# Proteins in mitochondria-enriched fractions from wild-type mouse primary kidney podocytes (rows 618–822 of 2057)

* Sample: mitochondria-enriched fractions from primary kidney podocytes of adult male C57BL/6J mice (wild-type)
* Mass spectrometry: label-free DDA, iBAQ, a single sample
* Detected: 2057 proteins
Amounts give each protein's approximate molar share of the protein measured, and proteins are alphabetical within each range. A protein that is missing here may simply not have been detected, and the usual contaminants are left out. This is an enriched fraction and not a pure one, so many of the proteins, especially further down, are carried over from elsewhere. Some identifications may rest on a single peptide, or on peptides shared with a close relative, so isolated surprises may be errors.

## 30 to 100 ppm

| gene name | name | known location |
| --- | --- | --- |
| 108167848 |  |  |
| 1110001J03Rik | RIKEN cDNA 1110001J03 gene |  |
| 115486944 |  |  |
| 115489330 |  |  |
| 1700021F05Rik | RIKEN cDNA 1700021F05 gene |  |
| 18000 | septin 2 |  |
| Abcb8 | Mitochondrial potassium channel ATP-binding subunit | mitochondrion |
| Abcd3 | ATP-binding cassette sub-family D member 3 | peroxisome |
| Abhd11 | sn-1-specific diacylglycerol lipase ABHD11 | mitochondrion |
| Acad10 | Acyl-CoA dehydrogenase family member 10 |  |
| Acad11 | Acyl-CoA dehydrogenase family member 11 | peroxisome and mitochondrion |
| Acss3 | Acyl-CoA synthetase short-chain family member 3, mitochondrial | mitochondrion |
| Actr3 | Actin-related protein 3 | cytoplasm and cytoskeleton |
| Adck1 | AarF domain-containing protein kinase 1 | mitochondrion |
| Add1 | Alpha-adducin | cytoplasm and cytoskeleton |
| Add3 | Gamma-adducin | cytoplasm and cytoskeleton |
| Akr1a1 | Aldo-keto reductase family 1 member A1 | cytoplasm and cytosol |
| Akr7a5 | aldo-keto reductase family 7, member A5 (aflatoxin aldehyde reductase) |  |
| Aldh9a1 | 4-trimethylaminobutyraldehyde dehydrogenase | cytoplasm and cytosol |
| Amt | Aminomethyltransferase, mitochondrial | mitochondrion |
| Ank3 | Ankyrin-3 | cytoplasm and cytoskeleton |
| Apmap | Adipocyte plasma membrane-associated protein | membrane |
| Armc10 | Armadillo repeat-containing protein 10 | endoplasmic reticulum and mitochondrion |
| Arpc1b | Actin-related protein 2/3 complex subunit 1B | cytoplasm and cytoskeleton |
| Arpc5l | Actin-related protein 2/3 complex subunit 5-like protein | cytoplasm and cytoskeleton |
| Atad1 | Outer mitochondrial transmembrane helix translocase | mitochondrion and peroxisome |
| Atp1b3 | Sodium/potassium-transporting ATPase subunit beta-3 | apical cell membrane and basolateral cell membrane |
| Atp6v1b1 | V-type proton ATPase subunit B, kidney isoform | apical cell membrane and basolateral cell membrane |
| Atp6v1b2 | V-type proton ATPase subunit B, brain isoform | apical cell membrane and melanosome |
| BC003965 | cDNA sequence BC003965 |  |
| BC026585 | cDNA sequence BC026585 |  |
| Bcam | Basal cell adhesion molecule | cell membrane |
| Bcap31 | B-cell receptor-associated protein 31 | endoplasmic reticulum |
| Bola1 | BolA-like protein 1 | mitochondrion |
| Bola3 | BolA-like protein 3 | mitochondrion |
| Cald1 | caldesmon 1 |  |
| Car2 | carbonic anhydrase 2 |  |
| Carkd | carbohydrate kinase domain containing |  |
| Cbr1 | Carbonyl reductase [NADPH] 1 | cytoplasm |
| Cend1 | Cell cycle exit and neuronal differentiation protein 1 | membrane |
| Chchd1 | Small ribosomal subunit protein mS37 | mitochondrion and nucleus |
| Cldn10 | Claudin-10 | cell junction and tight junction |
| Cnn3 | Calponin-3 |  |
| Cnpy2 | Protein canopy homolog 2 | endoplasmic reticulum |
| Comtd1 | Catechol O-methyltransferase domain-containing protein 1 | membrane |
| Coq3 | Ubiquinone biosynthesis O-methyltransferase, mitochondrial | mitochondrion |
| Coq4 | Ubiquinone biosynthesis protein COQ4 homolog, mitochondrial | mitochondrion |
| Coq5 | 2-methoxy-6-polyprenyl-1,4-benzoquinol methylase, mitochondrial | mitochondrion |
| Coq6 | Ubiquinone biosynthesis monooxygenase COQ6, mitochondrial | mitochondrion and Golgi |
| Cox14 | Cytochrome c oxidase assembly protein COX14 | mitochondrion |
| Csrp1 | Cysteine and glycine-rich protein 1 | nucleus |
| Csrp2 | Cysteine and glycine-rich protein 2 | nucleus |
| Ctla4 | Cytotoxic T-lymphocyte protein 4 | cell membrane |
| CYTB | cytochrome b |  |
| Ddx23 | DEAD (Asp-Glu-Ala-Asp) box polypeptide 23 |  |
| Dmtn | Dematin | cytoplasm and cytosol |
| Dynll2 | Dynein light chain 2, cytoplasmic | cytoplasm and cytoskeleton |
| Eci3 | Enoyl-CoA delta isomerase 3, peroxisomal | peroxisome |
| Eef1b2 | eukaryotic translation elongation factor 1 beta 2 |  |
| Ehd1 | EH domain-containing protein 1 | recycling endosome membrane and early endosome membrane |
| Ehd4 | EH domain-containing protein 4 | early endosome membrane and recycling endosome membrane |
| Endog | Endonuclease G, mitochondrial | mitochondrion |
| Ephx2 | Bifunctional epoxide hydrolase 2 | cytoplasm and peroxisome |
| Erlin2 | Erlin-2 | endoplasmic reticulum |
| Esd | S-formylglutathione hydrolase | cytoplasm and cytoplasmic vesicle |
| Ezr | Ezrin | apical cell membrane and cell projection |
| Fabp4 | Fatty acid-binding protein, adipocyte | cytoplasm and nucleus |
| Fam136a | Protein FAM136A |  |
| Fdx1 | Adrenodoxin, mitochondrial | mitochondrion |
| Fdxr | NADPH:adrenodoxin oxidoreductase, mitochondrial | mitochondrion |
| Fkbp1a | Peptidyl-prolyl cis-trans isomerase FKBP1A | cytoplasm and cytosol |
| Flnb | Filamin-B | cytoplasm and cell cortex |
| Glyat | Glycine N-acyltransferase | mitochondrion |
| Gm10334 | predicted gene 10334 |  |
| Gm5771 | predicted gene 5771 |  |
| Gstm1 | Glutathione S-transferase Mu 1 | cytoplasm |
| Hagh | Hydroxyacylglutathione hydrolase, mitochondrial | mitochondrion and cytoplasm |
| Hnrnpa0 | Heterogeneous nuclear ribonucleoprotein A0 | nucleus |
| Hnrnpa1 | Heterogeneous nuclear ribonucleoprotein A1 | nucleus and cytoplasm |
| Hnrnpa3 | Heterogeneous nuclear ribonucleoprotein A3 | nucleus |
| Hnrnpab | Heterogeneous nuclear ribonucleoprotein A/B | nucleus and cytoplasm |
| Hscb | Iron-sulfur cluster co-chaperone protein HscB | cytoplasm and mitochondrion |
| Hsd11b2 | 11-beta-hydroxysteroid dehydrogenase type 2 | microsome and endoplasmic reticulum |
| Hsp90aa1 | Heat shock protein HSP 90-alpha | nucleus and cytoplasm |
| Ict1 | immature colon carcinoma transcript 1 |  |
| Iscu | Iron-sulfur cluster assembly enzyme ISCU | mitochondrion |
| Kirrel | kin of IRRE like (Drosophila) |  |
| L2hgdh | L-2-hydroxyglutarate dehydrogenase, mitochondrial | mitochondrion |
| Lace1 | lactation elevated 1 |  |
| Lamc1 | Laminin subunit gamma-1 | secreted and extracellular space |
| Ldhd | Probable D-lactate dehydrogenase, mitochondrial | mitochondrion |
| Lima1 | LIM domain and actin-binding protein 1 | cytoplasm and cell junction |
| Lpp | Lipoma-preferred partner homolog | nucleus and cytoplasm |
| Lrrc59 | Leucine-rich repeat-containing protein 59 | microsome membrane and endoplasmic reticulum |
| Lyplal1 | Lysophospholipase-like protein 1 | cytoplasm and cytosol |
| Maoa | Amine oxidase [flavin-containing] A | mitochondrion |
| Mcat | Malonyl-CoA-acyl carrier protein transacylase, mitochondrial | mitochondrion |
| Mettl7a1 | methyltransferase like 7A1 |  |
| Mrpl1 | Large ribosomal subunit protein uL1m | mitochondrion |
| Mrpl11 | Large ribosomal subunit protein uL11m | mitochondrion |
| Mrpl21 | Large ribosomal subunit protein bL21m | mitochondrion |
| Mrpl22 | Large ribosomal subunit protein uL22m | mitochondrion |
| Mrpl23 | Large ribosomal subunit protein uL23m | mitochondrion |
| Mrpl37 | Large ribosomal subunit protein mL37 | mitochondrion |
| Mrpl40 | Large ribosomal subunit protein mL40 | mitochondrion |
| Mrpl41 | Large ribosomal subunit protein mL41 | mitochondrion |
| Mrpl52 | Large ribosomal subunit protein mL52 | mitochondrion |
| Mrps11 | Small ribosomal subunit protein uS11m | mitochondrion |
| Mrps2 | Small ribosomal subunit protein uS2m | mitochondrion |
| Mrps34 | Small ribosomal subunit protein mS34 | mitochondrion |
| Mrps35 | Small ribosomal subunit protein mS35 | mitochondrion |
| Msn | Moesin | cell membrane and cytoplasm |
| Msrb2 | Methionine-R-sulfoxide reductase B2, mitochondrial | mitochondrion |
| Mtpn | Myotrophin | cytoplasm and nucleus |
| Myh10 | Myosin-10 | cell projection and lamellipodium |
| Myo1d | Unconventional myosin-Id | cytoplasm and perikaryon |
| Myo6 | Unconventional myosin-VI | Golgi and nucleus |
| Nadk2 | NAD kinase 2, mitochondrial | mitochondrion |
| Ndufaf1 | Complex I intermediate-associated protein 30, mitochondrial | mitochondrion |
| Ndufaf3 | NADH dehydrogenase [ubiquinone] 1 alpha subcomplex assembly factor 3 | nucleus and mitochondrion |
| Ndufaf4 | NADH dehydrogenase [ubiquinone] 1 alpha subcomplex assembly factor 4 | mitochondrion and membrane |
| Ndufb2 | NADH dehydrogenase [ubiquinone] 1 beta subcomplex subunit 2, mitochondrial | mitochondrion |
| Nid1 | Nidogen-1 | secreted and extracellular space |
| Nipsnap3b | Protein NipSnap homolog 3B | cytoplasm and cytosol |
| Nlrc3 | Protein NLRC3 | cytoplasm |
| Nme3 | Nucleoside diphosphate kinase 3 | mitochondrion and cytoplasm |
| Nphs2 | Podocin | membrane |
| Ntf3 | Neurotrophin-3 | secreted |
| Pdia4 | Protein disulfide-isomerase A4 | endoplasmic reticulum and melanosome |
| Pdzk1ip1 | PDZK1-interacting protein 1 | apical cell membrane |
| Pebp1 | Phosphatidylethanolamine-binding protein 1 | cytoplasm |
| Pgk1 | Phosphoglycerate kinase 1 | cytoplasm and cytosol |
| Pgls | 6-phosphogluconolactonase | cytoplasm |
| Pitrm1 | Presequence protease, mitochondrial | mitochondrion |
| Pmpcb | Mitochondrial-processing peptidase subunit beta | mitochondrion |
| Pnkd | Probable thioesterase PNKD | cell membrane and mitochondrion |
| Pnpt1 | Polyribonucleotide nucleotidyltransferase 1, mitochondrial | cytoplasm and mitochondrion |
| Ppip5k1 | Inositol hexakisphosphate and diphosphoinositol-pentakisphosphate kinase 1 | cytoplasm and cytosol |
| Ppt1 | Palmitoyl-protein thioesterase 1 | lysosome and secreted |
| Prdx6 | Peroxiredoxin-6 | cytoplasm and lysosome |
| Preb | Guanine nucleotide-exchange factor SEC12 | endoplasmic reticulum and nucleus |
| Ptges2 | Prostaglandin E synthase 2 | Golgi and nucleus |
| Ptrf | polymerase I and transcript release factor |  |
| Pura | Transcriptional activator protein Pur-alpha | nucleus |
| Pvalb | Parvalbumin alpha |  |
| Rab18 | Ras-related protein Rab-18 | endoplasmic reticulum and Golgi |
| Rab6b | Ras-related protein Rab-6B | Golgi and endoplasmic reticulum |
| Rac1 | Ras-related C3 botulinum toxin substrate 1 | cell membrane and melanosome |
| Rac2 | Ras-related C3 botulinum toxin substrate 2 | cytoplasm and membrane |
| Rac3 | Ras-related C3 botulinum toxin substrate 3 | cytoplasm and endomembrane system |
| Ran | GTP-binding nuclear protein Ran | nucleus and cytoplasm |
| Rdx | Radixin | cell membrane and cytoplasm |
| Rhoa | Transforming protein RhoA | cell membrane and cytoplasm |
| Rhot1 | Mitochondrial Rho GTPase 1 | mitochondrion |
| Rpl10 | Large ribosomal subunit protein uL16 | cytoplasm |
| Rpl10a | Large ribosomal subunit protein uL1 | cytoplasm |
| Rpl12 | Large ribosomal subunit protein uL11 | cytoplasm |
| Rpl15 | Large ribosomal subunit protein eL15 | cytoplasm |
| Rpl23a | Large ribosomal subunit protein uL23 | cytoplasm and nucleus |
| Rpl24 | Large ribosomal subunit protein eL24 | cytoplasm |
| Rpl35 | Large ribosomal subunit protein uL29 | cytoplasm |
| Rpl38 | Large ribosomal subunit protein eL38 | cytoplasm |
| Rpl8 | Large ribosomal subunit protein uL2 | cytoplasm |
| Rps11 | Small ribosomal subunit protein uS17 | cytoplasm and nucleus |
| Rps13 | Small ribosomal subunit protein uS15 | cytoplasm and nucleus |
| Rps26 | Small ribosomal subunit protein eS26 | cytoplasm and cytosol |
| Rps27 | Small ribosomal subunit protein eS27 | cytoplasm and nucleus |
| Rps27rt | ribosomal protein S27, retrogene |  |
| Rps3a1 | ribosomal protein S3A1 |  |
| Rps5 | Small ribosomal subunit protein uS7 | cytoplasm and nucleus |
| Rps7 | Small ribosomal subunit protein eS7 | cytoplasm and cytoskeleton |
| Rras2 | Ras-related protein R-Ras2 | cell membrane and Golgi |
| Rtn4ip1 | NAD(P)H oxidoreductase RTN4IP1, mitochondrial | mitochondrion |
| S100a10 | Protein S100-A10 |  |
| Sars2 | Serine--tRNA ligase, mitochondrial | mitochondrion |
| Sco1 | Protein SCO1 homolog, mitochondrial | mitochondrion |
| Sdhaf4 | Succinate dehydrogenase assembly factor 4, mitochondrial | mitochondrion |
| Sdhc | Succinate dehydrogenase cytochrome b560 subunit, mitochondrial | mitochondrion |
| Sdpr | serum deprivation response |  |
| Sec61b | Protein transport protein Sec61 subunit beta | endoplasmic reticulum |
| Sepsecs | O-phosphoseryl-tRNA(Sec) selenium transferase | cytoplasm |
| Sfxn2 | Sideroflexin-2 | mitochondrion |
| Slc4a1 | Band 3 anion transport protein | cell membrane and basolateral cell membrane |
| Ssbp1 | Single-stranded DNA-binding protein, mitochondrial | mitochondrion |
| Sub1 | Activated RNA polymerase II transcriptional coactivator p15 | nucleus |
| Timm17b | Mitochondrial import inner membrane translocase subunit Tim17-B | mitochondrion |
| Timm8b | Mitochondrial import inner membrane translocase subunit Tim8 B | mitochondrion |
| Tkt | Transketolase |  |
| Tmed9 | Transmembrane emp24 domain-containing protein 9 | endoplasmic reticulum and Golgi |
| Tmem72 | Transmembrane protein 72 | membrane |
| Tns1 | Tensin-1 | cell surface and cell junction |
| Tomm20 | Mitochondrial import receptor subunit TOM20 homolog | mitochondrion |
| Tomm70a | translocase of outer mitochondrial membrane 70 homolog A (yeast) |  |
| Tpm4 | Tropomyosin alpha-4 chain | cytoplasm and cytoskeleton |
| Tpp1 | Tripeptidyl-peptidase 1 | lysosome and melanosome |
| Trabd | TraB domain-containing protein |  |
| Tst | Thiosulfate sulfurtransferase | mitochondrion |
| Txlna | Alpha-taxilin |  |
| Txn2 | Thioredoxin, mitochondrial | mitochondrion |
| Ubc | Polyubiquitin-C | cytoplasm and nucleus |
| Ube2n | Ubiquitin-conjugating enzyme E2 N | nucleus and cytoplasm |
| Vat1 | Synaptic vesicle membrane protein VAT-1 homolog | cytoplasm and mitochondrion |
| Ywhag | 14-3-3 protein gamma | cytoplasm and cytosol |
| Ywhaq | 14-3-3 protein theta | cytoplasm |
| Zbed5 | zinc finger, BED type containing 5 |  |